Title: Salmo salar LOC106565161 Inter-alpha-trypsin inhibitor heavy chain H3-like isoform X1 [A0A1S3L906]

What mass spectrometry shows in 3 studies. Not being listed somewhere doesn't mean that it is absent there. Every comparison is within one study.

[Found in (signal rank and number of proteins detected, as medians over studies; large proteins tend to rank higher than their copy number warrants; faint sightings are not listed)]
blood serum; #39 of 440 (1 study)
blood plasma; #81 of 370 (1 study)
pituitary gland; #1700 of 9400 (1 study)
telencephalon; #4200 of 9700 (1 study)
cerebellum; #4900 of 9300 (1 study)
medulla oblongata; #4900 of 9100 (1 study)
optic tectum; #5200 of 9400 (1 study)